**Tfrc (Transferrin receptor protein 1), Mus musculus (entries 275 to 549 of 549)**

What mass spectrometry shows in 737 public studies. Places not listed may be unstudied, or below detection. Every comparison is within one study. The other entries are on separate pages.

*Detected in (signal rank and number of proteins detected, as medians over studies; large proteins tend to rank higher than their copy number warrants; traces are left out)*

- AML cells [rank 3300 of 5600 (1 study)]
- subcutaneous white adipose tissue [rank 3400 of 6100 (3 studies, 3400 to 3600)]
- mast cells [rank 3600 of 6600 (1 study)]
- gonadal adipose tissue [rank 3600 of 6400 (1 study)]
- bloodstream-form parasites (Trypanosoma brucei brucei with Mus musculus) [rank 3400 of 5300 (1 study)]
- liver sinusoidal endothelial cells [rank 4000 of 6500 (1 study)]
- spinal cord macrophages [rank 5000 of 8400 (1 study)]

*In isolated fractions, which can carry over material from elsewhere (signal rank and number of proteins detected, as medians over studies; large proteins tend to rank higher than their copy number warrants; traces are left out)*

- embryonic stem cells, cell surface [rank 2 of 1000 (1 study)]
- pancreatic cancer cells, cell surface [rank 4 of 590 (1 study)]
- M1 myeloid leukemia cells, cell surface [rank 5 of 800 (1 study)]
- COPI vesicles [rank 9 of 560 (1 study)]
- T-cell blasts, exosomes [rank 25 of 3100 (1 study)]
- B16-F1R2 cells, extracellular vesicles [rank 19 of 1500 (1 study)]
- B16-F10 cells, extracellular vesicles [rank 19 of 1400 (2 studies, 11 to 27)]
- MH-S cells, extracellular vesicles [rank 45 of 4300 (1 study)]
- T-cell blasts, T-cell immunological synaptosomes [rank 44 of 3300 (1 study)]
- B16-F1 cells, extracellular vesicles [rank 30 of 1500 (1 study)]
- RAW264.7 cells, phagosomes [rank 45 of 2800 (1 study)]
- HCA1 hepatocellular carcinoma cells, extracellular vesicles [rank 21 of 560 (1 study)]
- spleen, integral membranes [rank 51 of 2200 (1 study)]
- cytotoxic T cells, extracellular vesicles [rank 43 of 1500 (1 study)]
- brain endothelial cells, extracellular vesicles [rank 98 of 4900 (1 study)]
- brown adipocytes, mitochondria [rank 82 of 3200 (1 study)]
- brain microvessels, microvascular fragments [rank 140 of 9100 (1 study)]
- embryonic fibroblasts, chromatin gradient fraction 4 [rank 71 of 1900 (1 study)]
- blood plasma, extracellular vesicles (Mus musculus with Homo sapiens with Plasmodium vivax) [rank 27 of 250 (1 study)]
- E0771 LM2 cells, plasma membrane [rank 100 of 3300 (1 study)]
- placenta, extracellular vesicles [rank 67 of 1200 (1 study)]
- 4T1 cells, microvesicles [rank 41 of 460 (1 study)]
- lung, extracellular vesicles [rank 100 of 2600 (1 study)]
- bone marrow-derived macrophages, phagosomes [rank 100 of 2100 (1 study)]
- MIN6 cells, extracellular vesicles [rank 74 of 1100 (1 study)]
- dental epithelium, nucleus [rank 120 of 2000 (1 study)]
- dental epithelium, cytoplasm [rank 75 of 790 (1 study)]
- embryonic fibroblasts, cell surface [rank 86 of 970 (2 studies, 37 to 130)]
- 4T1 cells, big extracellular vesicles [rank 71 of 620 (1 study)]
- blood serum, extracellular vesicles (Mus musculus with Leishmania infantum) [rank 49 of 280 (1 study)]
- embryonic fibroblasts, chromatin gradient fraction 3 [rank 94 of 990 (1 study)]
- mesothelial cells, membranes [rank 230 of 6000 (1 study)]
- embryonic fibroblasts, chromatin gradient fraction 2 [rank 130 of 1900 (1 study)]
- blood serum, chylomicrons [rank 54 of 320 (1 study)]
- intestine, integral membranes [rank 140 of 1900 (1 study)]
- primary myoblasts, cytoplasm [rank 210 of 3800 (1 study)]
- T cells, extracellular vesicles [rank 88 of 620 (1 study)]
- SCLC cells, extracellular vesicles [rank 180 of 2300 (1 study)]
- dermal microvascular endothelial cells, extracellular vesicles [rank 220 of 3300 (1 study)]
- embryonic fibroblasts, chromatin gradient fraction 5 [rank 98 of 570 (1 study)]
- hepatic stellate cells, membranes [rank 260 of 3900 (1 study)]
- small intestinal epithelial cells, membranes [rank 370 of 6400 (1 study)]
- heart, integral membranes [rank 160 of 1100 (1 study)]
- 4T1 cells, extracellular vesicles [rank 170 of 1100 (1 study)]
- cultured cancer cell lines, extracellular vesicles [rank 200 of 1400 (1 study)]
- intestinal organoids, mitochondria [rank 290 of 2700 (1 study)]
- lung, integral membranes [rank 260 of 2200 (1 study)]
- 4T1 cells, small extracellular vesicles [rank 320 of 3300 (2 studies, 76 to 570)]
- GT1-7 cells, light organelle pellet [rank 340 of 3500 (1 study)]
- GT1-7 cells, mitochondria [rank 340 of 3400 (1 study)]
- blood plasma, extracellular vesicles [rank 230 of 1500 (3 studies, 38 to 350)]
- induced regulatory T cells, cell surface [rank 290 of 2400 (1 study)]
- testis, extracellular vesicles [rank 130 of 500 (1 study)]
- 67NR cells, extracellular vesicles [rank 140 of 510 (1 study)]
- blood serum, VLDL [rank 200 of 960 (1 study)]
- Melan-A cells, extracellular vesicles [rank 190 of 830 (1 study)]
- cortical neurons, membranes [rank 300 of 2100 (1 study)]
- pancreas, soluble fraction [rank 430 of 4000 (1 study)]
- cortical neuron soma, soma [rank 520 of 5800 (1 study)]
- embryonic fibroblasts, membranes [rank 430 of 3700 (1 study)]
- brain, membranes [rank 490 of 4300 (2 studies, 340 to 630)]
- stem cells, chromatin [rank 500 of 4300 (1 study)]
- pancreatic cancer cells, culture medium [rank 410 of 2800 (1 study)]
- K7M2 cells, extracellular vesicles [rank 210 of 700 (1 study)]
- J774 macrophages, light membranes [rank 450 of 3100 (1 study)]
- testis, 80S ribosomes [rank 290 of 1300 (1 study)]
- 9091 pancreatic cancer cells, culture medium [rank 430 of 2700 (1 study)]
- kidney, integral membranes [rank 360 of 1700 (1 study)]
- heart, mitochondria [rank 390 of 2000 (1 study)]
- hippocampus, autophagic vesicles [rank 380 of 1800 (1 study)]
- skeletal muscle, integral membranes [rank 300 of 1100 (1 study)]
- adipocytes, extracellular vesicles [rank 380 of 1800 (1 study)]
- forebrain, integral membranes [rank 400 of 1900 (1 study)]
- cerebral cortex, synaptoneurosomes [rank 840 of 8600 (1 study)]
- embryonic stem cells, nuclear extract [rank 570 of 3800 (1 study)]
- cancer-associated fibroblasts, culture medium [rank 540 of 3400 (1 study)]
- gastrocnemius muscle, soluble fraction [rank 610 of 4300 (1 study)]
- cortical neurons, axons [rank 320 of 1100 (1 study)]
- cortical neuron neurites, neurites [rank 630 of 4500 (1 study)]
- MC38 cells, culture medium [rank 400 of 1800 (1 study)]
- embryonic stem cells, cytosol [rank 560 of 3300 (1 study)]
- C2C12 cells, cytoplasm [rank 820 of 6900 (1 study)]
- heart, membranes [rank 610 of 3800 (2 studies, 530 to 690)]
- neocortex, 80S ribosomes [rank 480 of 2200 (1 study)]
- iKras PDAC cells, RNA-bound proteins (OOPS interface) [rank 550 of 2600 (1 study)]
- bone marrow, membranes [rank 1100 of 8500 (1 study)]
- cortical cultures, culture medium (Mus musculus with Human alphaherpesvirus 1) [rank 580 of 2600 (1 study)]
- cerebral cortex, synaptosomes [rank 800 of 4800 (1 study)]
- 8661 pancreatic cancer cells, culture medium [rank 600 of 2600 (1 study)]
- embryonic fibroblasts, culture medium [rank 570 of 2300 (2 studies, 280 to 850)]
- brain, extracellular vesicles [rank 680 of 2900 (2 studies, 260 to 1100)]
- neocortex, polysomes [rank 570 of 2000 (1 study)]
- brain, synaptic vesicles [rank 740 of 3100 (1 study)]
- embryonic stem cells, nucleus [rank 1100 of 6700 (1 study)]
- heart left ventricle, soluble fraction [rank 900 of 3800 (1 study)]
- frontal cortex, synaptosomes [rank 820 of 3000 (1 study)]
- retina, membranes [rank 1200 of 4200 (1 study)]
- hippocampus, synaptosomes [rank 1600 of 6400 (2 studies, 840 to 2300)]
- striatum, synaptosomes [rank 2000 of 7800 (1 study)]

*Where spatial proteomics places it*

- cytoplasm (UniProt gives cell membrane and melanosome) [liver]

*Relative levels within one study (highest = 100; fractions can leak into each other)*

- brain 100, kidney 68, liver 47
- morula 100, 8-cell embryo 78, 4-cell embryo 59, blastocyst 53, down to late 1-cell embryo 33
- BV-2 cells 100, cultured microglia 3, microglia 1
- brain 100, kidney 75, liver 46
- spleen 100, bone marrow 93, large intestine 18, brain 17, down to liver 5
- fractions of 4T1 cells: motile vesicles 100, 2800 g pellet 82, blebbisomes 46, large extracellular vesicles 45, down to small extracellular vesicles 11

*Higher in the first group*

- conditioned medium of lethally irradiated mouse 3T3-J2 fibroblast feeder cells | low-quality vs standard-quality feeder layer, medium at 6 h | 11-fold (n=3)
- conditioned medium of lethally irradiated mouse 3T3-J2 fibroblast feeder cells | low-quality vs standard-quality feeder layer, medium at 16 h | 6.4-fold (n=3)
- aorta arch of adult male Ldlr-/- mice | high-fat diet vs normal chow diet | 2.9-fold (n=5)
- primary B cells from mouse lymph nodes, activated in culture | LPS + IL-4 stimulation vs naive | 18-fold (n=3)
- primary B cells from mouse lymph nodes | activated vs naive | 15-fold (n=3)
- CD19+ B cells sorted from lymph nodes of adult C57BL/6 mice | LPS and IL-4 (24 h) vs naive | 10-fold (n=3)
- B cells purified from lymph nodes of adult C57BL/6 mice | anti-CD40 (40 h) vs naive | 4.8-fold (n=3)
- B cells purified from lymph nodes of adult C57BL/6 mice | anti-CD40 + IL-4 (40 h) vs naive | 15-fold (n=3)
- B cells purified from lymph nodes of adult C57BL/6 mice | anti-IgM (40 h) vs naive | 21-fold (n=3)
- B cells purified from lymph nodes of adult C57BL/6 mice | anti-IgM + anti-CD40 (40 h) vs naive | 25-fold (n=3); this study has 2 more such comparisons
- cytoplasmic fraction of bone marrow cells from INR leukemic mice co-cultured with bone marrow endothelial cells | Compound 27 Elovl1 inhibitor (5 days) vs vehicle | 2-fold (n=3)
- Ly6C-high CD11b-low monocytes (homeostatic osteoclast precursors) sorted from bone marrow of mice | chronic inflammation vs control, in CD11b-low precursors | 4.3-fold (n=4)
- flow-sorted bone marrow neutrophils of adult mice | Candida albicans infection (5 days) vs PBS injection | quantified only in C. albicans infected (n=3)
- sorted CD45-intermediate B220-intermediate IgM-negative pro- and pre-B cell precursors from bone marrow of mice | leukemia with heterozygous mutant IL7R vs control pro/pre-B cells | 1.6-fold (n=3)
- brown adipose tissue of adult mice | germline Ucp1 knockout vs wild type | 1.4-fold (n=8)
- interscapular brown adipose tissue of mice | high-fat diet vs normal chow diet | 1.3-fold (n=4)
- primary CD4+ T cells from mice transduced with an empty vector | CD3/CD28 activation for 24 h vs non-stimulated, empty vector | 2.8-fold (n=4)
- primary CD4+ T cells from mice transduced with an empty vector | CD3/CD28 activation for 48 h vs non-stimulated, empty vector | 3.3-fold (n=4)
- CD8+ T cells from wild-type mice | CD3/CD28 stimulation for 48 h vs not stimulated, Foxk1 knockout | 24-fold (n=4)
- FFPE colon tissue of mice | DSS colitis vs untreated | 3.3-fold (n=3)
- isolated colonic epithelial cells of mice | Citrobacter rodentium infection (14 days) vs uninfected, in epithelial Dhps-deleted mice | 2.5-fold (n=3)
- EpCAM+ colonic epithelial cells sorted from distal colon of C57BL/6 mice | wild-type C. rodentium-attached cells (6 dpi) vs uninfected | 3.5-fold (n=3)
- EpCAM+ colonic epithelial cells sorted from distal colon of C57BL/6 mice | CRM12 C. rodentium-attached cells (6 dpi) vs uninfected | 3.6-fold (n=3)
- astrocytes cultured from postnatal cerebral cortex of C57BL/6J mice | EGF + bFGF vs bFGF alone (10-day culture) | 3.5-fold (n=4)
- mouse embryonic fibroblasts and early iPSC colonies during reprogramming with Yamanaka factors | CYLD-deficient vs wild-type, day 3 of reprogramming | 1.6-fold (n=3)
- mouse embryonic fibroblasts and early iPSC colonies during reprogramming with Yamanaka factors | CYLD-deficient vs wild-type, day 4 of reprogramming | 1.7-fold (n=3)
- mouse embryonic fibroblasts and early iPSC colonies during reprogramming with Yamanaka factors | day 3 vs day 0 of reprogramming, wild-type | 1.8-fold (n=3)
- mouse embryonic fibroblasts and early iPSC colonies during reprogramming with Yamanaka factors | day 3 vs day 0 of reprogramming, CYLD-deficient | 2.2-fold (n=3)
- conditioned Opti-MEM medium (secretome) of doxycycline-induced Cas9 mouse embryonic fibroblasts | Dmxl1 and Dmxl2 double knockout vs control sgRNA | 17-fold (n=5)
- post-nuclear supernatant of doxycycline-induced Cas9 mouse embryonic fibroblasts | Wdr7 knockout vs control sgRNA | 1.9-fold (n=4)
- mouse E14 embryonic stem cells cultured without feeders | hypoxia (2% O2, 7 days) vs normoxia (20% O2) | 1.5-fold (n=2)
- medium conditioned for 24 h by gonadal white adipose tissue adipocytes from high-fat-diet-fed mice | medium from Atg7 knockout adipocytes vs medium from wild type adipocytes, both on high-fat diet | 2.3-fold (n=4)
- RNA-crosslinked protein interface fraction (OOPS) of mouse iKras pancreatic ductal adenocarcinoma cells | Kras G12D induction (doxycycline 24 h) vs uninduced | 1.6-fold (n=6)
- immortalized adult-derived mouse microglial (IMG) cells | interleukin-4 (24 h) vs untreated, in wild type cells | 1.9-fold (n=3)
- intestinal epithelial cells isolated from the colon of mice | wild-type Citrobacter rodentium infection vs uninfected | 3.5-fold (n=2)
- kidney of wild-type mice | potassium-deficient diet vs normal diet | 3.3-fold (n=3)
- kidney of male mice | ischemia-reperfusion injury vs sham, both on control diet | 1.5-fold (n=3)
- kidney of male mice | ischemia-reperfusion injury vs sham, both on methionine-deprived diet | 2.1-fold (n=3)
- whole lenses of postnatal day 1 C57BL/6J mice | K6W-Ub transgenic vs wild type, at postnatal day 1 | 1.3-fold (n=3)
- liver of C57BL/6N-background mice | Apc/Smad4 intestinal cancer cachexia vs wild-type littermates, females | 2.2-fold (n=2)
- liver of C57BL/6N-background mice | Apc/Smad4 intestinal cancer cachexia vs wild-type littermates, males | 1.8-fold (n=2)
- liver of male C57BL/6 mice | CCl4 vs olive oil control | 1.3-fold (n=3)
- liver of LAP-tTA/tetO-MYC mice | MYC-driven hepatocellular carcinoma (MYC on) vs normal liver (MYC off) | 4.8-fold (n=9)
- livers of adult female mice after 24 h fasting | hepatocyte Tsc1 knockout with RagA GTP vs wild type | 1.6-fold (n=4)
- liver of mice | advanced NASH (fibrotic) vs normal | 1.8-fold (n=8)
- liver of mice | liver-specific Lonp1 knockout vs wild type | 2.8-fold (n=3)
- cytoplasmic fraction of livers from 3-month-old C57BL/6 mice | hepatocyte-specific Atg7 knockout vs control | 3.6-fold
- cytoplasmic fraction of livers from 3-month-old C57BL/6 mice | hepatocyte Atg7 knockout with p62 S351A vs control | 2.8-fold
- liver of mice | partial hepatectomy vs control | 1.9-fold (n=7)
- cultured primary mouse mast cells | IL-4 vs untreated | 2.2-fold (n=4)
- cultured primary mouse mast cells | IgE and IL-4 vs untreated | 2.7-fold (n=4)
- cultured primary mouse mast cells | IL-4 and IL-33 vs untreated | 1.9-fold (n=4)
- cultured primary mouse mast cells | IgE, IL-4 and IL-33 vs untreated | 1.8-fold (n=4)
- mouse MBEC4 brain microvascular endothelial cells | low arginine vs normal arginine medium, both with DMSO | 2.2-fold (n=3)
- mouse MBEC4 brain microvascular endothelial cells | low arginine vs normal arginine medium, both with GCN2iB | 2.8-fold (n=3)
- mouse embryonic fibroblast (MEF) cells | osmotic stress (sucrose 450 mosm/L, 24 h) vs control medium, both mock transfected | 2.1-fold (n=5)
- mouse embryonic fibroblast (MEF) cells | osmotic stress (sucrose 450 mosm/L, 24 h) vs control medium, both Bpgm knockdown | 2-fold (n=5)
- MutuDC dendritic cell line from mouse | bafilomycin A1 vs mock | 1.5-fold (n=3)
- naive CD4+ T cells purified from spleens of mice | 24 h activation with anti-CD3/CD28 vs resting, young mice | 220-fold (n=3)
- NIH3T3 mouse fibroblast stable clones expressing human Erk1 | Erk1 R84H vs wild-type Erk1, day 1 | 1.8-fold (n=3)
- oocytes isolated from mouse ovaries | postnatal day 5 vs day 2 | 2.2-fold (n=6)
- oocytes isolated from mouse ovaries | postnatal day 15 vs day 10 | 1.8-fold (n=6)
- pancreatic islets of female mice | beta-cell Vps41 knockout vs floxed control | 2.8-fold (n=3)
- serum-free conditioned medium of mouse RAW264.7 macrophage cells | DMXAA (4 h) vs DMSO | 1.8-fold (n=3)
- microvesicles isolated from culture medium of mouse RAW 264.7 macrophages | Mycobacterium abscessus infection vs uninfected | 2.8-fold (n=3)
- right ventricle of adult mice | high-fat diet, L-NAME and chronic hypoxia vs standard chow diet | 1.7-fold (n=4)
- sorted male germ cells from mouse testis | zygotene vs leptotene spermatocytes | 1.8-fold (n=3)
- flow-sorted splenic CD4+ T cells from Plasmodium chabaudi-infected mice at day 6 of infection | activated (CD11a-positive) vs control (CD11a-negative) CD4+ T cells, in wild-type mice | quantified only in WT activated (n=3)
- in vitro-expanded IL-17-producing γδ T cells from mouse lymph nodes | IL-1β and IL-23 (psoriatic) vs IL-7 alone (homeostatic) | 2.1-fold (n=12)

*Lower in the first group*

- secreted proteins in concentrated culture supernatant of mouse 9091 pancreatic cancer cells | trametinib plus nintedanib (3 days) vs untreated | 17-fold (n=3)
- secreted proteins in concentrated culture supernatant of mouse 9091 pancreatic cancer cells | trametinib plus nintedanib (7 days) vs untreated | 84-fold (n=3)
- splenic B cells from Cd23-cre mice activated for 24 h on CD40L-expressing feeder cells with IL-4 | Eif4a1 knockout vs wild type | 1.6-fold (n=3)
- splenic follicular B cells from mice, sorted and activated in culture with anti-IgM and IL-4 for 24 h | Myc knockout vs control | 2-fold (n=3)
- adipocyte-derived extracellular vesicles from epididymal white adipose tissue of male C57BL/6J mice, isolated by ultracentrifugation | obese vs lean mice, ultracentrifugation-isolated AdEVs | 3.9-fold (n=4)
- adipocyte-derived extracellular vesicles from epididymal white adipose tissue of male C57BL/6J mice, isolated by size-exclusion chromatography | obese vs lean mice, SEC-isolated AdEVs | 5-fold (n=4)
- primary B cells from mouse lymph nodes, activated in culture | rapamycin vs no rapamycin, both with anti-IgM + anti-CD40 + IL-4 | 1.8-fold (n=3)
- primary B cells from mouse lymph nodes | MYCi361 vs untreated, both activated | 2.3-fold (n=3)
- splenic CD23+ B cells from mice, purified and stimulated in vitro | TLR9 ligand added vs none, in wild-type B cells stimulated with anti-IgM and anti-CD40 | 1.6-fold (n=4)
- splenic CD23+ B cells from mice, purified and stimulated in vitro | TLR9 ligand added vs none, in Rock1 knockout B cells stimulated with anti-IgM and anti-CD40 | 1.7-fold (n=4)
- mouse Ba/F3 cells expressing FLT3-ITD with the insertion in the juxtamembrane domain | quizartinib (24 h) vs untreated | 2.5-fold (n=4)
- blastocysts from C57BL/6J female x PWK/PhJ male mice, cultured in vitro from 8-cell embryos vs full-grown oocytes of C57BL/6J female mice | blastocyst vs full-grown oocyte | 3.3-fold (n=2)
- single pre-implantation mouse embryos | mTOR inhibitor (2 days) vs normal E4.5 | 4.3-fold (n=5)
- blood plasma of haptoglobin-knockout mice | 5 days after Trypanosoma brucei brucei infection vs before infection, in haptoglobin-knockout mice | 2.7-fold (n=4)
- bone marrow-derived macrophages differentiated in vitro with M-CSF from C57BL/6J mice | LPS (10 ng/ml, 24 h) vs untreated | 2.1-fold (n=4)
- bone marrow-derived macrophages from C57BL/6 mice differentiated in culture with M-CSF | PGN4.9 nanoadjuvant vs no nanoadjuvant, in IL-4-polarised macrophages | 6.3-fold (n=3)
- brown adipose tissue of adult male C57BL/6J mice | diet-induced obesity (high-fat diet) vs normal chow control | 1.9-fold (n=6)
- mouse C3H10T1/2 cells | Acly shRNA knockdown vs control | 1.8-fold (n=3)
- anti-CD3-activated CD8 T cells from spleens of OT-I/Cas9 mice, expanded in culture | Tmed10 knockout vs non-targeting control sgRNA | 1.6-fold (n=6)
- EpCAM+ colonic epithelial cells sorted from distal colon of C57BL/6 mice | C. rodentium-attached vs non-attached cells, wild-type infection at 6 dpi | 1.6-fold (n=3)
- EpCAM+ colonic epithelial cells sorted from distal colon of C57BL/6 mice | C. rodentium-attached vs non-attached cells, CRM12 infection at 6 dpi | 1.3-fold (n=3)
- in vitro activated cytotoxic T lymphocytes from mouse, maintained in IL-2 | Usp30 knockout vs wild type, both restimulated with anti-CD3 for 4.5 h plus cycloheximide | 1.5-fold (n=4)
- mouse embryonic fibroblasts | 1.5 mM IMT (48 h) vs untreated control | 2.2-fold (n=4)
- mouse embryonic stem cells (E14TG2a) differentiated towards epiblast-like cells | 24 h of epiblast-like cell induction vs untreated | 1.7-fold (n=4)
- mouse E14Tg2a embryonic stem cells | serum/LIF steady state vs 2iL ground state | 1.9-fold (n=3)
- mouse E14 embryonic stem cells | mTOR inhibitor (24 h) vs untreated | 1.9-fold (n=3)
- mouse EPP2 pancreatic cancer cells with doxycycline-induced Cas9 | Ctu1 knockout vs control, both with 50 nM rapamycin | 1.8-fold (n=5)
- mouse EPP2 pancreatic cancer cells with doxycycline-induced Cas9 | Elp3 knockout vs control, both with 50 nM rapamycin | 1.7-fold (n=5)
- mouse EPP2 pancreatic cancer cells with doxycycline-induced Cas9 | 50 nM rapamycin (40 h) vs DMSO in Ctu1 knockout cells | 2.1-fold (n=5)
- mouse EPP2 pancreatic cancer cells with doxycycline-induced Cas9 | 50 nM rapamycin (40 h) vs DMSO in Elp3 knockout cells | 2.1-fold (n=5)
- mouse embryonic stem cell-derived gastruloids | 96 h vs 0 h | 1.9-fold (n=3)
- mouse embryonic stem cell-derived gastruloids | 120 h vs 0 h | 1.7-fold (n=3)
- decellularized extracellular matrix of heart tissue from mice | aged (24 months) vs young (2 months) | 1.6-fold (n=3)
- NP-40 soluble fraction of left ventricles of 14-17 week old mice | Rbm20 P635L knock-in vs wild type | 1.3-fold (n=6)
- neutrophils differentiated from mouse Hoxb8 cells for 4 days vs mouse Hoxb8 cell-derived progenitors, before differentiation | day 4 neutrophils vs day 0 progenitors, control cells | 1.9-fold (n=3)
- mini-gut organoids grown from mouse Lgr5+ intestinal stem cells in Matrigel | differentiated enterocyte-like state (Wnt inhibition with IWP-2) vs crypt-like state (Wnt stimulation with CHIR99021) | 1.8-fold (n=3)
- mini-gut organoids grown in Matrigel from mouse Lgr5+ intestinal stem cells | differentiated (Wnt inhibition, IWP-2) vs crypt-like (Wnt stimulation, CHIR99021) | 1.9-fold (n=3)
- J774.2 mouse macrophage cells | Mycobacterium tuberculosis infection (MOI 5, 24 h) vs uninfected | 2.6-fold (n=3)
- kidney of adult mice | unilateral ureteral obstruction vs sham operation | 4.9-fold (n=5)
- whole lenses of postnatal day 1 C57BL/6J mice vs whole lenses of embryonic day 15.5 C57BL/6J mice | postnatal day 1 vs embryonic day 15.5, wild type | 1.4-fold (n=3)
- mitochondria isolated from liver of adult C3H/HeJ mice | DEN-induced tumor vs nontumor tissue of DEN-treated mice | 1.7-fold (n=9)
- liver of C57BL/6J mice | 4 weeks vs 1 week of age | 2.3-fold (n=10)
- mouse lung tumor-derived cells expressing Eml4-Alk variant 1 | alectinib vs DMSO | 3.5-fold (n=4)
- mouse lung tumor-derived cells expressing Eml4-Alk variant 1 | brigatinib vs DMSO | 2.4-fold (n=4)
- mouse macrophages in culture | Neisseria OMVs (50 µg/mL, 24 h) vs PBS | 2.4-fold (n=3)
- cultured primary mouse mast cells | IgE and IL-33 vs untreated | 2-fold (n=4)
- matrix vesicles isolated from extracellular matrix of MC3T3-E1 mouse osteoblast cultures | day 21 vs day 7 of osteogenic differentiation | 1.3-fold (n=3)
- neocortex lysate of CD-1 mice | E15.5 vs E14 | 1.6-fold (n=3)
- pancreas of mice | cerulein-induced acute pancreatitis vs sham | 1.8-fold (n=6)
- conditioned medium of cultured pancreatic cancer cells derived from KPCP mouse tumors | BB94 vs DMSO | 3.3-fold (n=3)
- RAW264.7-Dox-Cas9 mouse macrophage cells with Cas9 induced by doxycycline | Psmb7 knockout vs ROSA control knockout, untreated | 1.8-fold (n=3)
- RAW264.7-Dox-Cas9 mouse macrophage cells with Cas9 induced by doxycycline | Psmb7 knockout vs ROSA control knockout, both stimulated with LPS | 1.6-fold (n=3)
- right ventricle of male C57BL/6J mice | old (20 months) vs young (3 months) | 1.5-fold (n=5)
- sciatic nerve of C57BL/6J mice | 14-week-old vs 4-week-old females | 1.6-fold (n=3)
- tibialis anterior skeletal muscle of adult mice | p300/CBP double knockout (day 5) vs wild type | 1.4-fold (n=3)
- back skin of adult mice | anti-IL-17RA antibody vs vehicle gel, both with imiquimod | 1.5-fold (n=6)
- spleen of C57BL/6J mice | 4 weeks vs 1 week of age | 2.9-fold (n=10)
- spleen of C57BL/6J mice | 8 weeks vs 4 weeks of age | 3.2-fold (n=10)

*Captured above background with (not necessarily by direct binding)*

- streptavidin pull-downs of biotinylated proteins from isolated cortical blood vessels of adult mice with astrocyte-specific AAV expression | astrocyte TurboID endfoot pull-down vs tdTomato control pull-down, both PBS-injected | quantified only in TurboID PBS (n=3)
- streptavidin pull-downs of V5-FZD4-BioID from mouse bEnd.3 brain endothelial cells vs streptavidin pull-downs of GFP-BioID from mouse bEnd.3 brain endothelial cells | FZD4-BioID pull-down vs GFP-BioID pull-down | 10-fold (n=2)
- streptavidin pull-downs of biotinylated proteins from BV-2 mouse microglia expressing TurboID alone vs streptavidin pull-downs of biotinylated proteins from untransduced BV-2 mouse microglia | TurboID-expressing cells vs untransduced cells, both with biotin and PBS | 6-fold (n=3)
- streptavidin pull-downs of biotin-tagged proteins from OT-1 CD8+ T cells on DNA tension probe surfaces presenting pMHC N4 | lock-HRP conjugate vs unlinked lock and HRP mixture, on pMHC N4 probes | 3.5-fold (n=3)
- acyl-biotin exchange pull-downs from immortalized mouse bone marrow-derived macrophages | hydroxylamine-treated vs no-hydroxylamine control, untreated cells | 12-fold (n=3)
- acyl-biotin exchange pull-downs from immortalized mouse bone marrow-derived macrophages | hydroxylamine-treated vs no-hydroxylamine control, LPS-stimulated cells | 17-fold (n=3)
- lysosome immunoprecipitates from liver of adult mice | LysoTag (L+) lysosome IP vs control (L-) IP | 43-fold (n=3)
- streptavidin pull-downs from mouse MuTuDC dendritic cells expressing TurboID-IRAP | biotin added vs no biotin, after yeast cell uptake | 2.4-fold (n=4)
- anti-CHD1 pull-downs of crosslinked chromatin from mouse prostate adenocarcinoma epithelial cells vs anti-IgG pull-downs of crosslinked chromatin from mouse prostate adenocarcinoma epithelial cells | CHD1 antibody pull-down vs IgG control pull-down | quantified only in CHD1 RIME (n=2)
- streptavidin pull-downs of APEX2-biotinylated proteins from the substantia nigra pars compacta of adult mice with Anxa1-Cre-targeted dopamine neurons | Anxa1-Cre APEX2 pull-down vs Cre-negative control, Lrrk2 G2019S vehicle | 6-fold (n=3)

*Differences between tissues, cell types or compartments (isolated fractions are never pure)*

- extracellular vesicles from mouse 4T1 breast cancer cells | MoVes vs small EVs | 10-fold higher (n=3)
- extracellular vesicles from mouse 4T1 breast cancer cells | MoVes vs large EVs | 1.9-fold higher (n=3)
- Mus musculus bone marrow monocytes | CD11b-high vs CD11b-low precursors, both from control mice | 4.4-fold lower (n=4)
- Mus musculus | brain capillary fraction vs whole brain lysate | 21-fold higher (n=4)
- Mus musculus | isolated brain endothelial cells vs full brain tissue | 9-fold higher (n=4)
- Salmonella-infected cecal mucosa of adult C57BL/6 mice, laser-capture microdissected, day 3 after infection | FnBPA5-positive vs FnBPA5-negative regions | 4.9-fold lower (n=4)
- Mus musculus | GFP-positive interneurons vs GFP-negative cells, both from sham mice | 6.3-fold lower (n=6)
- Mus musculus | GFP-positive interneurons vs GFP-negative cells, both sham | 4.5-fold lower (n=6)
- Mus musculus | cTECs vs mTECs | 1.5-fold lower (n=3)
- laser-capture microdissected regions of mouse small intestine | crypt region (Paneth cell-enriched) vs villi | 5.5-fold higher (n=3)
- Mus musculus | kidney vs brain | 1.5-fold lower (n=2)
- Mus musculus | kidney vs brain | 1.4-fold lower (n=2)
- Mus musculus nuclear extract | kidney vs liver, ZT10 | 2.6-fold higher (n=3)
- Mus musculus | liver vs brain | 2.1-fold lower (n=2)
- Mus musculus | liver vs brain | 2.2-fold lower (n=2)
- Mus musculus nuclear extract | lung vs liver, ZT7 | 2.7-fold higher (n=3)
- Mus musculus | pDC vs cDC1 | 2.8-fold higher (n=4)
- Mus musculus | preCFU-E vs preMegE, both wild type | 5.5-fold higher (n=3)
- Mus musculus | outer nuclear layer vs photoreceptor segments, in control mice | 3.2-fold higher (n=6)
- Mus musculus T-cell blasts | TIS vs parental cell lysate | 12-fold higher (n=3)
- Mus musculus T-cell blasts | exosomes vs parental cell lysate | 25-fold higher (n=3)
- Mus musculus T-cell blasts | TIS vs parental cell lysate | 23-fold higher (n=3)
- Mus musculus T-cell blasts | exosomes vs parental cell lysate | 14-fold higher (n=3)
- Mus musculus | thymus vs spleen | 2.1-fold lower (n=3)

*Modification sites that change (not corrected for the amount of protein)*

- Y20 phosphotyrosine (Q62351): mouse NMuMG mammary epithelial cells stably expressing the indicated construct | Fgfr2 lacking exon 18 vs full-length Fgfr2 | 1.9-fold lower (n=3)